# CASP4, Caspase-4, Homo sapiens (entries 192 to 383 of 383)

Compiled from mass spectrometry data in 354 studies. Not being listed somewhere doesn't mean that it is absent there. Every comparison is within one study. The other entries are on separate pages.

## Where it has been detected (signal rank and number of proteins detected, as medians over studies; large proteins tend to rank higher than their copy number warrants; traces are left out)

- T24 cells | no. 3800 of 7700 (2 studies, 2100 to 5500)
- A375 cells | no. 3800 of 8000 (5 studies, 3600 to 5100)
- CD34+ hematopoietic stem/progenitor cells | no. 3600 of 7000 (1 study)
- U251 cells | no. 3200 of 5400 (1 study)
- SUM159PT cells | no. 3200 of 5600 (5 studies, 2600 to 3700)
- cancer cell lines | no. 3600 of 6600 (1 study)
- prostate cancer organoids | no. 3700 of 7100 (1 study)
- SW620 cells | no. 3700 of 7000 (2 studies, 3200 to 4100)
- Caco-2 cells (Homo sapiens with Severe acute respiratory syndrome coronavirus 2) | no. 3500 of 6300 (2 studies, 2600 to 4400)
- tumor pericytes | no. 3300 of 5600 (1 study)
- HFFF-TERT fibroblasts | no. 3700 of 6900 (2 studies, 3100 to 4200)
- osteoblasts | no. 3700 of 7100 (1 study)
- BLM cells | no. 3900 of 7700 (1 study)
- HaCaT cells (Homo sapiens with Human alphaherpesvirus 1) | no. 3400 of 5800 (1 study)
- liver sinusoidal endothelial cells | no. 3700 of 6800 (1 study)
- HUVEC | no. 4100 of 8500 (3 studies, 2500 to 5400)
- DU145 cells | no. 3500 of 6000 (1 study)
- bone marrow mesenchymal stromal cells | no. 3400 of 5800 (1 study)
- myotubes | no. 3100 of 4800 (1 study)
- NB4 cells | no. 3500 of 6000 (1 study)
- SEM cells | no. 4100 of 8100 (1 study)
- HFFF-TERT fibroblasts (Homo sapiens with Vaccinia virus) | no. 3800 of 6900 (2 studies, 3400 to 4300)
- ES-2 cells | no. 3200 of 4800 (1 study)
- liver metastasis | no. 3800 of 7000 (1 study)
- DLD-1 cells | no. 4400 of 8900 (3 studies, 4300 to 5800)
- liver | no. 3400 of 5600 (3 studies, 3200 to 5200)
- MDA-MB-468 cells | no. 3800 of 6700 (3 studies, 3800 to 4000)
- hepatic stellate cells | no. 3700 of 6400 (1 study)
- LS174T cells | no. 3600 of 6000 (1 study)
- MOLM-13 cells | no. 4100 of 7600 (2 studies, 2800 to 5300)
- WM239A cells | no. 4000 of 7200 (1 study)
- SKM-1 cells | no. 3600 of 6000 (1 study)
- naive T cells | no. 3500 of 5400 (1 study)
- gingival fibroblasts (Homo sapiens with Human alphaherpesvirus 1) | no. 3400 of 5200 (1 study)
- fibroblasts (Homo sapiens with human cytomegalovirus) | no. 3900 of 6600 (1 study)
- Caco-2 cells | no. 3800 of 6300 (2 studies, 3100 to 4400)
- cultured cancer cells | no. 4400 of 8300 (1 study)
- Calu-3 cells | no. 4200 of 7400 (2 studies, 4100 to 4400)
- HMy2.C1R cells | no. 4300 of 7700 (1 study)
- AsPC-1 cells | no. 4000 of 6700 (1 study)
- Calu-3 cells (Homo sapiens with Severe acute respiratory syndrome coronavirus 2) | no. 4200 of 7400 (3 studies, 4100 to 4500)
- iPSC-derived microglia | no. 4000 of 6500 (3 studies, 1900 to 4500)
- pancreatic cancer cells | no. 4100 of 7000 (2 studies, 3800 to 4500)
- HEL cells | no. 3700 of 5500 (1 study)
- Huh7 cells (Homo sapiens with SARS coronavirus) | no. 4000 of 6500 (1 study)
- SK-MEL-147 cells | no. 4400 of 8000 (1 study)
- craniopharyngioma | no. 3600 of 5300 (1 study)
- LM3 cells | no. 3600 of 5300 (1 study)
- kidney tubular epithelial cells | no. 4800 of 9200 (1 study)
- hTERT RPE-1 cells | no. 4400 of 7800 (2 studies, 3800 to 5100)
- NALM-6 cells | no. 4600 of 8100 (1 study)
- PC-3 cells | no. 4400 of 7500 (3 studies, 4300 to 4700)
- tumor | no. 4000 of 6200 (1 study)
- TIG-3 cells | no. 4200 of 6700 (1 study)
- peripheral blood leukemia cells | no. 3900 of 5700 (2 studies, 3700 to 4000)
- osteosarcoma cells | no. 4300 of 7100 (1 study)
- GAMG cells | no. 4300 of 7000 (2 studies, 4200 to 4400)
- low-grade serous ovarian carcinoma cell lines | no. 3800 of 5500 (1 study)
- ARPE-19 cells | no. 4700 of 8300 (1 study)
- Huh7 cells | no. 4600 of 7800 (6 studies, 2700 to 5800)
- glioblastoma cells | no. 4800 of 8700 (2 studies)
- choroid plexus organoids | no. 4100 of 6300 (1 study)
- HepG2 cells | no. 4700 of 8000 (6 studies, 2800 to 6700)
- HCT116 cells | no. 5000 of 9000 (3 studies, 4800 to 6300)
- metastatic pancreatic ductal adenocarcinoma tumor | no. 4400 of 7000 (1 study)
- dermal microvascular endothelial cells | no. 4300 of 6700 (2 studies, 3900 to 4700)
- SaOS-2 cells | no. 4400 of 7000 (1 study)
- SK-MEL-2 cells | no. 4300 of 6600 (1 study)
- intestinal organoid monolayers (Homo sapiens with microbial community) | no. 4300 of 6300 (1 study)
- A549 cells | no. 4700 of 7500 (5 studies, 4100 to 6200)
- HFFF-TERT fibroblasts (Homo sapiens with Human betaherpesvirus 5) | no. 4800 of 7800 (1 study)
- gastric cancer cell lines | no. 4700 of 7500 (1 study)
- induced pluripotent stem cells | no. 4700 of 7200 (1 study)
- U-87 MG cells | no. 5000 of 7900 (2 studies, 4600 to 5400)
- exocrine pancreas | no. 4700 of 6700 (1 study)
- MV4-11 cells | no. 4900 of 7400 (3 studies, 2900 to 5900)
- Huh7 cells (Homo sapiens with MERS coronavirus) | no. 4800 of 6900 (1 study)
- THP-1 macrophages (Homo sapiens with Vaccinia virus) | no. 4900 of 7200 (1 study)
- Ewing sarcoma cells | no. 5100 of 7300 (1 study)
- SW1463 cells | no. 6000 of 8600 (1 study)

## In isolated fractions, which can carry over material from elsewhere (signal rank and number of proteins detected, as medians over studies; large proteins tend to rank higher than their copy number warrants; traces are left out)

- fibroblasts, cytosol (Homo sapiens with Murine respirovirus) | no. 1500 of 5900 (1 study)
- fibroblasts, cytosol | no. 1600 of 6100 (1 study)

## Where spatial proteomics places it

- cytoplasm | liver
- cytosol | SGBS preadipocytes

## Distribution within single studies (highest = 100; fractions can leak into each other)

- pleura cancer cell lines 100, thyroid cancer cells 83, urinary tract cancer cells 49, haematopoietic and lymphoid cancer cell lines 43, down to soft tissue cancer cell lines 14
- HCC1187 cells 100, HCC1937 cells 88, HCC70 cells 68, BT-549 cells 68, down to MCF7 cells 26
- MDA-MB-231 cells 100, MDA-MB-468 cells 90, HCC1937 cells 65, SUM185PE cells 60, down to HCC2157 cells 23
- foreskin fibroblasts 100, induced pluripotent stem cells 17, embryoid bodies 13
- RKO cells 100, HT-29 cells 64, induced pluripotent stem cells 22
- foreskin fibroblasts 100, embryoid bodies 18, embryonic stem cells 14
- KG-1a cells 100, MM6 cells 48, MM1 cells 38, SET-2 cells 37, down to SD-1 cells 7
- SK-MEL-1 cells 100, RPMI-7951 cells 85, SH-4 cells 82, SK-MEL-3 cells 73, down to G-361 cells 22
- DND-41 cells 100, TALL-104 cells 78, SUP-B15 cells 66, ALL-PO cells 66, down to RPMI-8402 cells 15
- CAL-33 cells 100, SK-N-AS cells 31, HEK293T cells 6
- Hep3B cells 100, SNU-182 cells 90, SNU-387 cells 67, HLF cells 42, down to PH5CH hepatocytes 12
- A431 cells 100, LPS141 cells 96, NCI-H1975 cells 76, SK-MEL-2 cells 59, down to SK-MEL-147 cells 43
- Panc 10.05 cells 100, HPAC cells 55, SW1990 cells 54, MIA PaCa-2 cells 52, down to PANC-1 cells 8
- RKO cells 100, GAMG cells 12, HepG2 cells 5, LNCaP cells 1, down to A549 cells 1
- Hep3B cells 100, SNU-182 cells 90, SNU-387 cells 66, HLF cells 42, down to PH5CH-LTm cells 11
- MOLM-16 cells 100, NOMO-1 cells 47

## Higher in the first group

- human A549 lung epithelial cells carrying an ISG15-promoter Renilla reporter (AIR cells) | IFN-beta deltaS13 10x vs mock | 3.2-fold (n=3)
- cultured human brain endothelial cells | interferon gamma vs untreated | 1.5-fold (n=3)
- human Caco-2 cells | TNFa-mix vs untreated | 2.3-fold (n=6)
- differentiated epithelial cells of human colon organoids grown in vitro vs stem cells of human colon organoids grown in vitro | differentiated cells vs stem cells | 2.2-fold (n=3)
- cultured human cells | covalent PIN1 inhibitor CL41 vs DMSO | 1.6-fold (n=2)
- embryoid bodies differentiated from human H9 embryonic stem cells vs human H9 embryonic stem cells | embryoid body differentiation vs undifferentiated stem cells | 1.4-fold (n=3)
- human HCT116 cells with auxin-inducible degron-tagged UPF1 | auxin-induced UPF1 depletion (24 h) vs DMSO | 2-fold (n=4)
- human HMC3 microglia cells | PLD3 knockout vs wild type | 1.6-fold (n=3)
- human HT29 colorectal cancer cells | PHD2 and GSTP1 double knockout vs control | 1.6-fold (n=3)
- human Huh7 cells | 10 µM DUBTAC A1 (48 h) vs DMSO | 1.9-fold (n=3)
- human Huh7.5 hepatoma cells transduced with lentivirus | dengue virus 2 infection vs mock, in empty-vector control cells | 3.3-fold (n=5)
- cultured human umbilical vein endothelial cells | interferon gamma vs untreated | 1.8-fold (n=3)
- laser-microdissected inner epidermis (excluding stratum corneum) of human skin biopsies | lesional vs non-lesional skin of psoriasis patients | 1.9-fold (n=8)
- laser-microdissected inner epidermis (excluding stratum corneum) of human skin biopsies | lesional psoriasis skin vs healthy control skin | 1.9-fold (n=8)
- human induced pluripotent stem cells differentiated into keratinocytes in culture | day 17 of differentiation vs day 0 | quantified only in Day 17 (n=5)
- human iPSC-derived macrophages (KOLF2 line) differentiated in culture | LPS (24 h) vs unstimulated | 1.7-fold (n=3)
- human JMSU1 bladder cancer cells | erdafitinib-resistant vs parental | 2-fold (n=3)
- human K029A melanoma cells | chronic BRAF-inhibitor resistant vs parental, both DMSO-treated | 2.4-fold (n=3)
- human K562 chronic myeloid leukemia cells and their imatinib-resistant derivative ImR | imatinib-resistant ImR vs parental K562, both drug-free | 1.3-fold (n=4)
- human LNCaP cells | compound T (48 h) vs DMSO | 1.9-fold (n=3)
- human MDA-MB-231 breast cancer cells | palbociclib (7 days) vs DMSO, in serum-containing medium | 2.1-fold (n=2)
- human MDA-MB-231 breast cancer cells | palbociclib (7 days) vs DMSO, serum-free medium for the last 24 h | 2.2-fold (n=3)
- serum-free culture medium of human MDA-MB-231 breast cancer cells | palbociclib (7 days) vs DMSO | 1.4-fold (n=3)
- human NCI-H1944 lung adenocarcinoma cells | IFN-γ (24 h) vs no IFN-γ, both with negative control siRNA | 1.6-fold (n=3)
- human NCI-H1944 lung adenocarcinoma cells | IFN-γ (48 h) vs no IFN-γ, both with negative control siRNA | 1.4-fold (n=3)
- human NCI-H1944 lung adenocarcinoma cells | IFN-γ (24 h) vs no IFN-γ, both with PTP4A1 siRNA | 1.6-fold (n=3)
- human NCI-H1944 lung adenocarcinoma cells | IFN-γ (48 h) vs no IFN-γ, both with PTP4A1 siRNA | 1.3-fold (n=3)
- human OE33 oesophageal adenocarcinoma cells | radioresistant OE33R vs parental radiosensitive OE33P | 1.6-fold (n=4)
- human OMM2.5 uveal melanoma cells expressing Cas9 with a doxycycline-inducible CDS2 sgRNA | doxycycline-induced CDS2 knockout vs DMSO vehicle | 1.5-fold (n=3)
- human high-grade serous ovarian cancer cells | BCL2 inhibitor (72 h) vs DMSO | 2.2-fold (n=3)
- human pancreatic ductal adenocarcinoma cells | JWJ-01-306 (5 days) vs DMSO | 1.5-fold (n=3)
- human RPE1 cells arrested in G1 with palbociclib | palbociclib alone (enlarged) vs palbociclib plus Torin1 for 6 days | 1.3-fold (n=3)
- in vitro differentiated human SGBS adipocytes | 10 µM TBBPA vs DMSO (8 days) | 1.9-fold (n=4)
- in vitro differentiated human SGBS adipocytes | 10 µM TCBPA vs DMSO (8 days) | 1.7-fold (n=4)
- human SH-SY5Y neuroblastoma cells | differentiation for 10 days vs undifferentiated, wild type | 2.6-fold (n=3)
- human SKBR3 cells | 10-fold excess cysteine vs complete medium (24 h) | 2.7-fold (n=3)
- human SNU-C5 colorectal cancer cells | IFNγ priming vs no priming, both infected with EPEC-0 for 2 h | 1.9-fold (n=2)
- human SNU-C5 colorectal cancer cells | IFNγ priming vs no priming, both infected with EPEC-1 for 2 h | 1.9-fold (n=2)
- human SW620 colorectal adenocarcinoma cells vs human SW480 colorectal adenocarcinoma cells | SW620 vs SW480 cells | 2.5-fold (n=3)
- human THP-1 monocytic cells | interferon alpha (10 ng/mL, 16 h) vs untreated | 1.4-fold (n=3)
- PMA-differentiated human THP-1 macrophages | heat-inactivated MVA (12 h) vs mock-infected (12 h) | 1.5-fold (n=2)
- trophoblast organoids derived from human trophoblast stem cells | BAP1 overexpression vs control | 3.1-fold (n=3)
- human U1 promonocytic cells latently infected with HIV-1 | prostratin vs untreated | 1.4-fold (n=3)
- human U1 promonocytic cells latently infected with HIV-1 | DON plus prostratin vs untreated | 1.3-fold (n=3)
- human U-2 OS osteosarcoma cells | IFN-γ (24 h) vs untreated control at 24 h | quantified only in IFN-γ 24 h (n=3)

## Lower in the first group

- human 22Rv1 prostate cancer cells vs human RWPE-1 benign prostate epithelial cells | 22Rv1 prostate cancer cells vs benign RWPE-1 cells, both in MEM | quantified only in RWPE-1 MEM (n=3)
- human A1847 ovarian cancer cells | thalidomide-degrader-resistant vs parental | 2.2-fold (n=4)
- cultured human cells | STM METTL3 inhibitor vs DMSO | 1.6-fold (n=4)
- adipocytes differentiated in culture from stromal vascular fraction cells of human subcutaneous adipose tissue | rosiglitazone vs solvent control | 2.4-fold (n=7)
- embryoid bodies differentiated from human hi12 iPSCs vs human hi12 induced pluripotent stem cells | embryoid bodies vs iPSCs | 1.3-fold (n=3)
- FACS-sorted erythroid cells from in vitro differentiation of human CD34+ hematopoietic stem and progenitor cells | polychromatophilic stage vs late basophilic stage | 1.7-fold (n=4)
- human Hs578T breast cancer cells | CD44 siRNA knockdown vs control | 1.3-fold (n=3)
- human induced pluripotent stem cells 201B7 vs human dermal fibroblasts HDF1388 in culture | iPSC 201B7 vs parental dermal fibroblasts | quantified only in Fibroblasts (n=3)
- human K029A melanoma cells | pitavastatin (24 h) vs DMSO, in BRAF-inhibitor resistant cells | 1.4-fold (n=3)
- immortalized human KM155C25 skeletal muscle satellite cells | differentiation day 1 (24 h) vs proliferating myoblasts (day -1) | 1.4-fold (n=3)
- immortalized human KM155C25 skeletal muscle satellite cells | differentiation day 2 (48 h) vs proliferating myoblasts (day -1) | 1.5-fold (n=3)
- immortalized human KM155C25 skeletal muscle satellite cells | differentiation day 3 (72 h) vs proliferating myoblasts (day -1) | 1.3-fold (n=3)
- human LNCaP prostate cancer cells vs human RWPE-1 benign prostate epithelial cells | LNCaP prostate cancer cells vs benign RWPE-1 cells, both in MEM | 4.1-fold (n=3)
- human LNCaP cells grown in charcoal-stripped serum medium | 10 nM R1881 vs ethanol vehicle | 1.7-fold (n=3)
- early-stage non-small cell lung cancer tumours | large cell neuroendocrine carcinoma vs adenocarcinoma | 1.4-fold (n=10)
- human MCF7 breast cancer cells | long-term estrogen-deprived (LTED) vs parental, both serum-starved and unstimulated | quantified only in parental 0 min (n=3)
- human MDA-MB-231 triple-negative breast cancer cells | radioresistant vs parental (radiosensitive) | 11-fold (n=3)
- extracellular vesicles secreted by human MOLM-14 acute myeloid leukemia cells | 100 nM crenolanib vs DMSO control | 2.1-fold (n=3)
- extracellular vesicles secreted by human MOLM-14 acute myeloid leukemia cells | 10 nM crenolanib plus 50 nM HPI-1 vs DMSO control | 1.9-fold (n=3)
- primary human myotubes differentiated in culture from skeletal muscle myoblasts in serum-free medium | day 10 vs day 1 of differentiation, without IGF1 | 1.6-fold (n=4)
- human OCI-Ly18 diffuse large B cell lymphoma cells | DOT1L inhibitor plus EZH2 inhibitor vs DMSO | 1.6-fold (n=4)
- human PaTu-8902 pancreatic cancer cells | 5 uM brequinar (24 h) vs DMSO | 1.4-fold (n=3)
- human PaTu-8988T pancreatic cancer cells | 5 uM brequinar (24 h) vs DMSO | 1.3-fold (n=3)
- human PC3 prostate cancer cells vs human RWPE-1 benign prostate epithelial cells | PC3 prostate cancer cells vs benign RWPE-1 cells, both in MEM | 2.4-fold (n=3)
- human RD-ES Ewing sarcoma cells with doxycycline-inducible EWSR1-FLI1 shRNA | doxycycline-induced EWSR1-FLI1 knockdown vs untreated | 1.7-fold (n=3)
- human RWPE-1 benign prostate epithelial cells | KSFM vs MEM culture medium in RWPE-1 cells | 3.4-fold (n=3)
- skin tape strips from adults with moderate-to-severe atopic dermatitis, abrocitinib arm | abrocitinib 4 weeks vs before treatment, lesional skin | 1.7-fold (n=11)
- in vitro stimulated primary human T cells | chronic vs acute stimulation at day 6 | 2.9-fold (n=3)
- in vitro stimulated primary human T cells | chronic vs acute stimulation at day 8 | 4.1-fold (n=3)
- human U251 glioblastoma cells | 10 µM L41 (72 h) vs untreated | 1.6-fold (n=3)

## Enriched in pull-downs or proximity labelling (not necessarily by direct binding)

- StcE E447D mucin pull-downs from human Capan-2 pancreatic cancer cell lysate vs human Capan-2 pancreatic cancer cell lysate | StcE E447D pull-down vs unenriched lysate | 19-fold (n=3)

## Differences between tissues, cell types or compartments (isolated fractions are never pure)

- Homo sapiens CD4+ T cells | nucleus vs cytosol, resting cells | 2.3-fold lower (n=3)
- Homo sapiens | fibroblasts vs iPSCs | 6-fold higher (n=3)
- Homo sapiens | foreskin fibroblasts vs HS980 embryonic stem cells | 7.1-fold higher (n=3)
- Homo sapiens | HepG2 cells vs PH5CH hepatocytes | 1.9-fold higher (n=3)
- Homo sapiens | HLE cells vs PH5CH hepatocytes | 2.6-fold higher (n=3)
- Homo sapiens | HT-29 cells vs iPSCs | 3-fold higher (n=3)
- Homo sapiens | low-density vs normal-density neutrophils, both from G-CSF-treated donors | 7.4-fold lower (n=6)
- Homo sapiens | low-density vs normal-density neutrophils, both after surgery | 3.9-fold lower (n=4)
- Homo sapiens | RKO cells vs iPSCs | 4.6-fold higher (n=3)

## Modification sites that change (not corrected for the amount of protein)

- S16 phosphorylation (P49662): human cardiac myocytes (HCM) in culture | 10% serum (10 min) vs untreated | 4.4-fold higher (n=4)
- S274 phosphorylation (P49662): human retinal pigment epithelial cells | okadaic acid vs untreated | 2.2-fold higher (n=3)
- S83 phosphorylation (P49662): human cardiac myocytes (HCM) in culture | 10% serum (10 min) vs untreated | 2.6-fold lower (n=4)
- S83 phosphorylation (P49662): FACS-sorted erythroid cells from in vitro differentiation of human CD34+ hematopoietic stem and progenitor cells | orthochromatic stage vs polychromatophilic stage | 7.1-fold lower (n=4)
- S83 phosphorylation (P49662): human HaCaT cells | 10% serum (10 min) vs untreated | 4.1-fold lower (n=4)
- S83 phosphorylation (P49662): human ML-1 cells | 10% serum (10 min) vs untreated | 3-fold lower (n=4)
- S83 phosphorylation (P49662): human OVCAR5 ovarian cancer cells | cisplatin for 24 h vs untreated, V5-CT45 cells | quantified only in CT45 cisplatin 24h (n=4)